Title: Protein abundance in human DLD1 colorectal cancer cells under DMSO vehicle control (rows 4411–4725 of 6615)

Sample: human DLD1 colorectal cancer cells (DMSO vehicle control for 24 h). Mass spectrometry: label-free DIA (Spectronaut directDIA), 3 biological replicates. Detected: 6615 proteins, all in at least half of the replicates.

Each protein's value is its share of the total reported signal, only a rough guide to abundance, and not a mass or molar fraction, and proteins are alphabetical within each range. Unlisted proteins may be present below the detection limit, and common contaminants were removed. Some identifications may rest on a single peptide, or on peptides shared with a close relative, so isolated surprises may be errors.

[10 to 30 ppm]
  AAMP
  ABAT
  ACBD6
  ACOT2
  ACP2
  ACSS2
  AGAP1
  AGXT
  AKAP17A
  AKT1
  AMD1
  ANAPC2
  ANKRD22
  ARID2
  ARID4A
  ARMCX3
  ASCC1
  ATAD3B
  ATP6AP2
  ATP6V0C
  ATXN3
  AURKA
  AVEN
  B4DLN1 cDNA FLJ60124, highly similar to Mitochondrial dicarboxylate carrier
  BABAM1
  BMP15
  C11orf54
  C1orf174
  C1orf226
  C2orf49
  C7orf25
  CACUL1
  CAMSAP2
  CASKIN2
  CCDC43
  CCDC90B
  CDCA5
  CDIPT
  CEP43
  CERT1
  CFAP298
  CHAF1B
  CHD1
  CHD3
  CHEK1
  CLEC4G
  CMTM4
  CMTM6
  COMMD3-BMI1
  COX15
  COX7B
  CRYBG3
  CTDSPL
  CTSZ
  CTU1
  CUSTOS
  CXorf38
  DCAKD
  DCUN1D5
  DDX11
  DDX19B
  DHX38
  DNAAF9
  DNAJC16
  DNMBP
  DPM3
  DPY19L1
  EED
  EHBP1L1
  ELP5
  ENPP4
  EPDR1
  ERAL1
  ERN2
  F3
  FANCI
  FASTKD2
  FBLN1
  FERMT1
  FNDC3B
  FPGT
  GABARAPL1
  GABARAPL2
  GALT
  GBP3
  GCC1
  GEMIN6
  GFM2
  GLRX
  GLRX5
  GOLGA1
  GPHN
  GPR108
  H6PD
  HAUS2
  HDHD3
  HEBP2
  HGFAC
  HSD17B7
  IFITM3
  IGF2
  IGSF8
  INO80
  INTS11
  INTS2
  INTS4
  ISY1
  ITM2C
  JAKMIP1
  JTB
  KDELR1
  KDELR3
  KDM1B
  KDM5A
  KIF13A
  KIF20A
  LAMB2
  LAMC2
  LHPP
  LNX1
  LPCAT4
  LPP
  LSM1
  LYRM4
  MACROH2A2
  MAEA
  MAPKAPK2
  MAZ
  MB21D2
  MECR
  MED20
  METTL2B
  METTL3
  MFGE8
  MFN2
  MFSD10
  MGAT2
  MIA2
  MIER1
  MINDY3
  MKLN1
  MOB2
  MOCS2
  MON2
  MPV17
  MRPL23
  MRPL35
  MTHFSD
  MTMR12
  MTMR14
  MTMR3
  MTPAP
  MYO10
  NAA80
  NCDN
  NDUFAF3
  NDUFV2
  NFKBIB
  NIBAN3
  NIT1
  NLRX1
  NME7
  NOM1
  NR2F6
  NSMAF
  NUB1
  NUSAP1
  OARD1
  OBSCN
  OCRL
  OFD1
  OGFOD3
  OSBPL1A
  OSGEPL1
  OTUD4
  P3H1
  PARD6B
  PC
  PCP4
  PDCL
  PDK3
  PDRG1
  PEPD
  PEX14
  PGM2L1
  PHAF1
  PHAX
  PHLPP1
  PI4K2B
  PIBF1
  PIGG
  PIGT
  PIGU
  PIK3R2
  PIP4K2B
  PLCD3
  PLEKHM1
  PLSCR3
  POLB
  POLR3F
  PPIP5K1
  PRKCD
  PSMB10
  PSMD10
  PSMG4
  PTBP2
  PTEN
  PTGR3
  PTK6
  PTTG1IP
  PUM2
  PURB
  RAB27A
  RAB29
  RAB43
  RABGEF1
  RAD51
  RAD54L2
  RAI14
  RANBP6
  RBM12B
  RBM19
  RELB
  REPIN1
  RFT1
  RIC8B
  RICTOR
  RIDA
  RMC1
  RNF141
  RPP14
  RPUSD2
  RSBN1L
  RUNX1
  RWDD1
  RWDD2B
  SAAL1
  SACS
  SAPCD2
  SDF2
  SEC61A2
  SEPTIN6
  SERF2
  SERPINB9
  SETD2
  SINHCAF
  SIRT3
  SLC1A1
  SLC25A15
  SLC25A20
  SLC27A3
  SLC35B1
  SMG8
  SNIP1
  SNUPN
  SOX9
  SPG21
  SRCAP
  STEEP1
  STX16
  SULT1A3/SULT1A4
  TAF2
  TAF6
  TAF6L
  TBCEL
  TBP
  TDRKH
  TEAD1
  TIMM29
  TIMMDC1
  TJP3
  TLE1
  TLK1
  TMEM259
  TMEM263
  TMEM68
  TMEM87A
  TMSB10
  TMT1B
  TNFRSF10B
  TOM1L2
  TP53
  TPRKB
  TRABD
  TRAPPC11
  TRAPPC12
  TRAPPC13
  TRIM24
  TRPT1
  TSC22D4
  TSEN2
  TSPAN1
  TTC39B
  TUT4
  TXNRD2
  UBA52
  UBE2D2
  UBE2H
  UBE2J1
  URB2
  USE1
  USP11
  USP40
  UTP11
  VARS2
  VILL
  VKORC1L1
  VPS26C
  VPS50
  VPS53
  VPS8
  WIPF2
  YY1
  ZFYVE16
  ZNF346